Family with sequence similarity 98 member A (fam98a), Danio rerio [X1WEE6]

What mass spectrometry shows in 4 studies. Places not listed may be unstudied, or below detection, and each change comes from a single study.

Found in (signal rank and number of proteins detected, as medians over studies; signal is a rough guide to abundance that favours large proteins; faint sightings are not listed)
• embryo — no. 1600 of 7700 (1 study)
• PAC2 cells — no. 3000 of 6400 (1 study)
• larval trunk — no. 3200 of 5700 (1 study)
• liver — no. 3400 of 5200 (1 study)